26S proteasome non-ATPase regulatory subunit 13 (psmd13.S) in Xenopus laevis

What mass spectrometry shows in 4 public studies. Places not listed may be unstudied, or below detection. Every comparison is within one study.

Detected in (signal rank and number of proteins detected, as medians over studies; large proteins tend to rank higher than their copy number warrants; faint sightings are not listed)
oocytes	no. 420 of 5100 (1 study)
animal cap blastomeres	no. 480 of 740 (1 study)

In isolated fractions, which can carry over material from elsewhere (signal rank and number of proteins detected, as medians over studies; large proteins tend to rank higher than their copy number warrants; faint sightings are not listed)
egg extract, sucrose gradient fraction	no. 190 of 2000 (1 study)
egg extract, chromatin	no. 130 of 460 (1 study)